Dmel\CG12301 (LD31322p) in Drosophila melanogaster

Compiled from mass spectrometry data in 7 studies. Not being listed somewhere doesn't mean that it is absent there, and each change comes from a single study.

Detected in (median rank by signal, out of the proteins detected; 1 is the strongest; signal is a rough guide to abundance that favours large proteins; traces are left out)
* larva; rank 2400 of 5000 (1 study)
* prepupa; rank 3200 of 6900 (1 study)

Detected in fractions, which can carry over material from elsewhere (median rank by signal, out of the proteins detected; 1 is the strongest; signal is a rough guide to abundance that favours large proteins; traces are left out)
* L2-4 cells, final pellet; rank 500 of 3300 (1 study)
* embryo, nucleus; rank 910 of 3600 (1 study)
* Kc167 cells, nucleus; rank 1000 of 3600 (1 study)

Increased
* Fl(2)d knockdown vs lacZ control knockdown [Drosophila S2R+ cells]: 3.3x (n=4)

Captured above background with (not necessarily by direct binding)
* anti-dCoREST pull-down vs IgG control [anti-dCoREST pull-downs from nuclear extracts of Drosophila melanogaster S2 cells]: 2.5x (n=4)

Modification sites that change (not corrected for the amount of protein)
* K408 SUMOylation (diGly remnant on lysine) (Q9VUR2): 6xHis-SUMO-TR pull-down vs wild-type control pull-down [ovaries of adult Drosophila melanogaster, Ni-affinity purified and K-GG enriched]: quantified only in His-SUMO (n=3)